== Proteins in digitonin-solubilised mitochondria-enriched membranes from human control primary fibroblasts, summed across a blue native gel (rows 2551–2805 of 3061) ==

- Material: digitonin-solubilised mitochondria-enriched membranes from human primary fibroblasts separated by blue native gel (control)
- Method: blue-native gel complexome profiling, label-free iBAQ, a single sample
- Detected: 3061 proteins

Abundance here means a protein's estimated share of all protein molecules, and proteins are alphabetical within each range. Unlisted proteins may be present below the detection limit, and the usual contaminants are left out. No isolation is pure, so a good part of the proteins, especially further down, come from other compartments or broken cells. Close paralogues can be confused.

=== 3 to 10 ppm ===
gene	name	usual location
AAK1	Uncharacterized protein FLJ45252	
ABI1	Abl interactor 1	cytoplasm and nucleus
C12orf57	Protein C10	cytoplasm
EHBP1	EH domain-binding protein 1	cytoplasm and membrane
ERBIN	Erbin	cell junction and hemidesmosome
ETFRF1	Electron transfer flavoprotein regulatory factor 1	mitochondrion
FTO	Alpha-ketoglutarate-dependent dioxygenase FTO	nucleus and cytoplasm
MCUB	Calcium uniporter regulatory subunit MCUb, mitochondrial	mitochondrion
METTL26	Methyltransferase-like 26	
NOLC1	Nucleolar and coiled-body phosphoprotein 1	nucleus and nucleolus
NUMB/NUMBL	Protein numb homolog	cell membrane and endosome membrane
PDSS2	All trans-polyprenyl-diphosphate synthase PDSS2	mitochondrion
POLG	DNA polymerase subunit gamma-1	mitochondrion
PPM1F	Protein phosphatase 1F	
PSMD5	26S proteasome non-ATPase regulatory subunit 5	
RBMX/RBMXL1/RBMXL2/…	RNA-binding motif protein, X chromosome	nucleus
SLC5A3	Sodium/myo-inositol cotransporter	apical cell membrane and basolateral cell membrane
SLC9A1	Sodium/hydrogen exchanger 1	cell membrane and basolateral cell membrane
STK10	Serine/threonine-protein kinase 10	cell membrane
THOP1	Thimet oligopeptidase	cytoplasm
TRIP10	Cdc42-interacting protein 4	cytoplasm and cytoskeleton
USE1	Vesicle transport protein USE1	endoplasmic reticulum
VPS35L	VPS35 endosomal protein-sorting factor-like	membrane and endosome
ZDHHC6	Palmitoyltransferase ZDHHC6	endoplasmic reticulum

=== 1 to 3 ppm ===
gene name	protein name	usual location
ACACA	Acetyl-CoA carboxylase 1	cytoplasm and cytosol
ACAD11	Acyl-CoA dehydrogenase family member 11	peroxisome and mitochondrion
ACSS1	Acetyl-coenzyme A synthetase 2-like, mitochondrial	mitochondrion
ADA	Adenosine deaminase	cell membrane and cell junction
ADCY9	Adenylate cyclase type 9	cell membrane
ADD3	Gamma-adducin	cytoplasm and cytoskeleton
ALG9	Alpha-1,2-mannosyltransferase ALG9	endoplasmic reticulum
AMFR	E3 ubiquitin-protein ligase AMFR	endoplasmic reticulum
ANKRD30A	Ankyrin repeat domain-containing protein 30A	
ANXA3	Annexin A3	
AP3S1	AP-3 complex subunit sigma-1	Golgi and cytoplasmic vesicle membrane
ARMCX2	Armadillo repeat-containing X-linked protein 2	mitochondrion
ARMT1	Damage-control phosphatase ARMT1	
ASMTL	Probable bifunctional dTTP/UTP pyrophosphatase/methyltransferase protein	
ATP11B	Phospholipid-transporting ATPase IF	recycling endosome membrane and early endosome
ATXN2	Ataxin-2	cytoplasm
B4GALT1	Beta-1,4-galactosyltransferase 1	Golgi and cell membrane
BAG3	BAG family molecular chaperone regulator 3	nucleus and cytoplasm
BID	BH3-interacting domain death agonist	cytoplasm and mitochondrion
BPIFB2	BPI fold-containing family B member 2	secreted
BROX	BRO1 domain-containing protein BROX	nucleus
BSCL2	Seipin	endoplasmic reticulum and lipid droplet
BSDC1	BSD domain-containing protein 1	
BTD	Biotinidase	secreted and extracellular space
C1orf198	Uncharacterized protein C1orf198	cytoplasm
C8orf82	UPF0598 protein C8orf82	
CACNA2D1	Voltage-dependent calcium channel subunit alpha-2/delta-1	membrane and cell membrane
CASK	Peripheral plasma membrane protein CASK	nucleus and cytoplasm
CAVIN2	Caveolae-associated protein 2	cytoplasm and cytosol
CCDC80	Coiled-coil domain-containing protein 80	secreted and extracellular space
CCDC88A	Girdin	cell membrane and cytoplasm
CCDC93	Coiled-coil domain-containing protein 93	early endosome
CDC42BPB	Serine/threonine-protein kinase MRCK beta	cytoplasm and cell membrane
CLCN3/CLCN5/CLCN4	H(+)/Cl(-) exchange transporter 3	early endosome membrane and late endosome membrane
CLIP2	CAP-Gly domain-containing linker protein 2	cytoplasm and cytoskeleton
CLPB	Mitochondrial disaggregase	mitochondrion
CLUH	Clustered mitochondria protein homolog	cytoplasm and cytoplasmic granule
COG3	Conserved oligomeric Golgi complex subunit 3	Golgi
COG6	Conserved oligomeric Golgi complex subunit 6	Golgi
COG7	Conserved oligomeric Golgi complex subunit 7	Golgi
COQ8B	Atypical kinase COQ8B, mitochondrial	mitochondrion and cytoplasm
CRAT	Carnitine O-acetyltransferase	endoplasmic reticulum and peroxisome
CSNK2B	Casein kinase II subunit beta	nucleus
CYBA	Cytochrome b-245 light chain	cell membrane
CYP27A1	Sterol 26-hydroxylase, mitochondrial	mitochondrion
DARS2	Aspartate--tRNA ligase, mitochondrial	mitochondrion
DCK	Deoxycytidine kinase	nucleus
DCPS	m7GpppX diphosphatase	cytoplasm and nucleus
DCUN1D3	DCN1-like protein 3	cell membrane and cytoplasm
DECR2	Peroxisomal 2,4-dienoyl-CoA reductase [(3E)-enoyl-CoA-producing]	peroxisome
DENND10/DENND10P1	DENN domain-containing protein 10	late endosome
DOLK	Dolichol kinase	endoplasmic reticulum
DPY19L3	Protein C-mannosyl-transferase DPY19L3	endoplasmic reticulum
DPY19L4	Probable C-mannosyltransferase DPY19L4	membrane
DRG2	Developmentally-regulated GTP-binding protein 2	nucleus and cytoplasm
DUSP23	Dual specificity protein phosphatase 23	cytoplasm and cytosol
DYNC2H1	Cytoplasmic dynein 2 heavy chain 1	cytoplasm and cytoskeleton
EHBP1L1	EH domain-binding protein 1-like protein 1	endosome
EIF2A	Eukaryotic translation initiation factor 2A	
EPG5	Ectopic P granules protein 5 homolog	cytoplasm and perinuclear region
EPHB2/EPHB1	Ephrin type-B receptor 2	cell membrane and cell projection
FAF1	FAS-associated factor 1	nucleus
FAM120A	Constitutive coactivator of PPAR-gamma-like protein 1	cytoplasm and cell membrane
FAR1	Fatty acyl-CoA reductase 1	peroxisome
FARS2	Phenylalanine--tRNA ligase, mitochondrial	mitochondrion
FDFT1	Squalene synthase	endoplasmic reticulum
FHOD1	FH1/FH2 domain-containing protein 1	cytoplasm and cytoskeleton
FNDC3A	Fibronectin type-III domain-containing protein 3A	Golgi
FUT11	GDP-fucose protein O-fucosyltransferase 4	endoplasmic reticulum
GAA	Lysosomal alpha-glucosidase	lysosome
GALE	UDP-glucose 4-epimerase	
GALK1	Galactokinase	
GALNT1	Polypeptide N-acetylgalactosaminyltransferase 1	Golgi and secreted
GATB	Glutamyl-tRNA(Gln) amidotransferase subunit B, mitochondrial	mitochondrion
GBF1	Golgi-specific brefeldin A-resistance guanine nucleotide exchange factor 1	Golgi and endoplasmic reticulum
GFM2	Ribosome-releasing factor 2, mitochondrial	mitochondrion
GGH	Gamma-glutamyl hydrolase	secreted and extracellular space
GGT7	Glutathione hydrolase 7	membrane
GPNMB	Transmembrane glycoprotein NMB	cell membrane and melanosome membrane
GPR107	Protein GPR107	cell membrane and Golgi
GPR180	Integral membrane protein GPR180	membrane
GSDME	Gasdermin-E	cell membrane and cytoplasm
GTF2F1	General transcription factor IIF subunit 1	nucleus
GTPBP10	GTP-binding protein 10	nucleus and nucleolus
H3BN98	40S ribosomal protein S15a	
HDHD3	Haloacid dehalogenase-like hydrolase domain-containing protein 3	
HINT3	Adenosine 5'-monophosphoramidase HINT3	cytoplasm and nucleus
HMGA2	High mobility group protein HMGI-C	nucleus
HNRNPR	Heterogeneous nuclear ribonucleoprotein R	nucleus and microsome
HTATIP2	Protein HTATIP2	cytoplasm
ICAM1	Intercellular adhesion molecule 1	membrane
IPO4	Importin-4	cytoplasm and nucleus
ITGAX	Integrin alpha-X	membrane
JAK1	Tyrosine-protein kinase JAK1	endomembrane system
KANK2	KN motif and ankyrin repeat domain-containing protein 2	cytoplasm and mitochondrion
KCNMA1	Calcium-activated potassium channel subunit alpha-1	
KEAP1	Kelch-like ECH-associated protein 1	cytoplasm and nucleus
KIRREL1	Kin of IRRE-like protein 1	cell membrane
LACTB	Serine beta-lactamase-like protein LACTB, mitochondrial	mitochondrion
LAMA2	Laminin subunit alpha-2	secreted and extracellular space
LEMD2	LEM domain-containing protein 2	nucleus and cytoplasm
LMBR1/LMBR1L	Limb region 1 protein homolog	membrane
LMOD1	Leiomodin-1	cytoplasm and myofibril
LPCAT4	Lysophospholipid acyltransferase LPCAT4	endoplasmic reticulum
LRRC8A	Volume-regulated anion channel subunit LRRC8A	cell membrane and lysosome
LSG1	Large subunit GTPase 1 homolog	cytoplasm and endoplasmic reticulum
MACF1		
MAIP1	m-AAA protease-interacting protein 1, mitochondrial	mitochondrion
MAP2K3	Dual specificity mitogen-activated protein kinase kinase 3	
MAPK14	Mitogen-activated protein kinase 14	cytoplasm and nucleus
MCOLN1	Mucolipin-1	late endosome membrane and lysosome
MECR	Enoyl-[acyl-carrier-protein] reductase, mitochondrial	mitochondrion and cytoplasm
MGRN1	E3 ubiquitin-protein ligase MGRN1	early endosome and cytoplasm
MICAL1	[F-actin]-monooxygenase MICAL1	cytoplasm and cytoskeleton
MICU3	Calcium uptake protein 3, mitochondrial	mitochondrion
MMRN2	Multimerin-2	secreted and extracellular space
MMS19	MMS19 nucleotide excision repair protein homolog	nucleus and cytoplasm
MTPAP	Poly(A) RNA polymerase, mitochondrial	cytoplasm and mitochondrion
MUC5B	Mucin-5B	secreted
MYH7	Myosin-7	cytoplasm and myofibril
MYO5C	Unconventional myosin-Vc	
NAA25	N-alpha-acetyltransferase 25, NatB auxiliary subunit	cytoplasm
NAGLU	Alpha-N-acetylglucosaminidase	lysosome
NAPRT	Nicotinate phosphoribosyltransferase	cytoplasm and cytosol
NCAM1	Neural cell adhesion molecule 1	cell membrane and secreted
NDUFAF5	Arginine-hydroxylase NDUFAF5, mitochondrial	mitochondrion
NEGR1	Neuronal growth regulator 1	cell membrane
NHLRC2	NHL repeat-containing protein 2	cytoplasm and cytosol
NMT1/NMT2	Glycylpeptide N-tetradecanoyltransferase 1	cytoplasm and cytosol
NPLOC4	Nuclear protein localization protein 4 homolog	cytoplasm and cytosol
NRN1	Neuritin	cell membrane and synapse
NT5C	5'(3')-deoxyribonucleotidase, cytosolic type	cytoplasm
NUBP2	Cytosolic Fe-S cluster assembly factor NUBP2	nucleus and cytoplasm
NUP37	Nucleoporin Nup37	chromosome and centromere
OGT	UDP-N-acetylglucosamine--peptide N-acetylglucosaminyltransferase 110 kDa subunit	nucleus and cytoplasm
PANK4	4'-phosphopantetheine phosphatase	cytoplasm
PARL	Presenilin-associated rhomboid-like protein, mitochondrial	mitochondrion and nucleus
PEX26	Peroxisome assembly protein 26	peroxisome
PFAS	Phosphoribosylformylglycinamidine synthase	cytoplasm
PFKM	ATP-dependent 6-phosphofructokinase, muscle type	cytoplasm
PGM2	Phosphopentomutase	cytoplasm and cytosol
PKD1	Polycystin-1	cell membrane and cell projection
PLSCR4	Phospholipid scramblase 4	cell membrane and nucleus
PLXNA1	Plexin-A1	cell membrane
POLDIP3	Polymerase delta-interacting protein 3	nucleus and cytoplasm
POSTN	Periostin	Golgi and secreted
PPIL1	Peptidyl-prolyl cis-trans isomerase-like 1	nucleus
PPP1R9B	Neurabin-2	cytoplasm and cytoskeleton
PPP2R5D	Serine/threonine-protein phosphatase 2A 56 kDa regulatory subunit delta isoform	cytoplasm and nucleus
PPP5C	Serine/threonine-protein phosphatase 5	nucleus and cytoplasm
PPT1	Palmitoyl-protein thioesterase 1	lysosome and secreted
PREPL	Prolyl endopeptidase-like	cytoplasm and cytosol
PRKACB	cAMP-dependent protein kinase catalytic subunit beta	cytoplasm and cell membrane
PRKCD	Protein kinase C delta type	cytoplasm and perinuclear region
PTPN11	Tyrosine-protein phosphatase non-receptor type 11	cytoplasm and nucleus
PTRHD1	Putative peptidyl-tRNA hydrolase PTRHD1	
PUF60	Poly(U)-binding-splicing factor PUF60	nucleus
RAB4B	Ras-related protein Rab-4B	cell membrane and early endosome membrane
RABEP2	Rab GTPase-binding effector protein 2	cytoplasm and early endosome
RABGAP1	Rab GTPase-activating protein 1	cytoplasm and cytosol
RAD50	DNA repair protein RAD50	nucleus and chromosome
RANBP6	Ran-binding protein 6	cytoplasm and nucleus
RBPMS	RNA-binding protein with multiple splicing	nucleus and cytoplasm
RUSF1	RUS family member 1	membrane
SCRIB	Protein scribble homolog	cell membrane and cell junction
SCYL1	N-terminal kinase-like protein	cytoplasm and cytoskeleton
SDCBP	Syntenin-1	cell junction and focal adhesion
SERPINB5	Serpin B5	secreted and extracellular space
SFPQ	Splicing factor, proline- and glutamine-rich	nucleus and cytoplasm
SIDT2	SID1 transmembrane family member 2	lysosome and cell membrane
SKIC2	Superkiller complex protein 2	nucleus and cytoplasm
SKIC3	Superkiller complex protein 3	cytoplasm and nucleus
SLC12A9	Solute carrier family 12 member 9	cell membrane and lysosome
SLC20A2	Sodium-dependent phosphate transporter 2	cell membrane and apical cell membrane
SLC25A51/SLC25A52	Mitochondrial nicotinamide adenine dinucleotide transporter SLC25A51	mitochondrion
SLC26A2	Sulfate transporter	cell membrane and apical cell membrane
SLC27A1	Long-chain fatty acid transport protein 1	cell membrane and endomembrane system
SLC39A7	Zinc transporter SLC39A7	endoplasmic reticulum and Golgi
SLC4A7	Sodium bicarbonate cotransporter 3	basolateral cell membrane and apical cell membrane
SLC9A7	Sodium/hydrogen exchanger 7	Golgi and recycling endosome membrane
SLMAP	Sarcolemmal membrane-associated protein	cell membrane and sarcolemma
SMC4	Structural maintenance of chromosomes protein 4	nucleus and cytoplasm
SMG1	Serine/threonine-protein kinase SMG1	nucleus and cytoplasm
SMYD5	Protein-lysine N-trimethyltransferase SMYD5	cytoplasm
SNTB1	Beta-1-syntrophin	cell membrane and sarcolemma
SNX4	Sorting nexin-4	early endosome membrane
SORBS3	Vinexin	cell junction and cytoplasm
SPAG9	C-Jun-amino-terminal kinase-interacting protein 4	cytoplasm and perinuclear region
SPR	Sepiapterin reductase	cytoplasm
SQLE	Squalene monooxygenase	microsome membrane and endoplasmic reticulum
SRR	Serine racemase	
SRSF1	Serine/arginine-rich splicing factor 1	cytoplasm and nucleus
STARD9/KIF16B/KIF13B	StAR-related lipid transfer protein 9	cytoplasm and cytoskeleton
STK24	Serine/threonine-protein kinase 24	cytoplasm and nucleus
STK38	Serine/threonine-protein kinase 38	nucleus and cytoplasm
STK39	STE20/SPS1-related proline-alanine-rich protein kinase	cytoplasm and nucleus
STX5	Syntaxin-5	endoplasmic reticulum and Golgi
SUN2	SUN domain-containing protein 2	nucleus and endosome membrane
TAPT1	Transmembrane anterior posterior transformation protein 1 homolog	cytoplasm and cytoskeleton
TBC1D15	TBC1 domain family member 15	cytoplasm
TCEA1	Transcription elongation factor A protein 1	nucleus
TFB1M	Dimethyladenosine transferase 1, mitochondrial	mitochondrion
TGFBI	Transforming growth factor-beta-induced protein ig-h3	secreted and extracellular space
THUMPD1	THUMP domain-containing protein 1	
TIMM21	Mitochondrial import inner membrane translocase subunit Tim21	mitochondrion
TJP1	Tight junction protein 1	cell membrane and cell junction
TJP2	Tight junction protein 2	cell junction and adherens junction
TMCO3	Transmembrane and coiled-coil domain-containing protein 3	membrane
TMEM259	Membralin	endoplasmic reticulum
TMPPE	Transmembrane protein with metallophosphoesterase domain	membrane
TNC	Tenascin	secreted and extracellular space
TNPO3	Transportin-3	nucleus and cytoplasm
TNS1	Tensin-1	cell surface and cell junction
TRAPPC5	Trafficking protein particle complex subunit 5	Golgi and endoplasmic reticulum
TRIM25	E3 ubiquitin/ISG15 ligase TRIM25	cytoplasm and stress granule
TSNAX	Translin-associated protein X	cytoplasm and perinuclear region
TTC39B	Tetratricopeptide repeat protein 39B	
TTYH3	Protein tweety homolog 3	cell membrane
UBAP2L	Ubiquitin-associated protein 2-like	nucleus and chromosome
UBR4	E3 ubiquitin-protein ligase UBR4	cytoplasm and cytoskeleton
VAMP7	Vesicle-associated membrane protein 7	cytoplasmic vesicle and secretory vesicle membrane
VPS13D	Intermembrane lipid transfer protein VPS13D	
VPS45	Vacuolar protein sorting-associated protein 45	Golgi and endosome membrane
VPS4B	Vacuolar protein sorting-associated protein 4B	late endosome membrane
VWA8	von Willebrand factor A domain-containing protein 8	mitochondrion and peroxisome
WARS2	Tryptophan--tRNA ligase, mitochondrial	mitochondrion
WASHC4	WASH complex subunit 4	early endosome
WASHC5	WASH complex subunit 5	cytoplasm and cytosol
YIPF4	Protein YIPF4	Golgi
ZFYVE21	Zinc finger FYVE domain-containing protein 21	cell junction and focal adhesion
ZRANB2	Zinc finger Ran-binding domain-containing protein 2	nucleus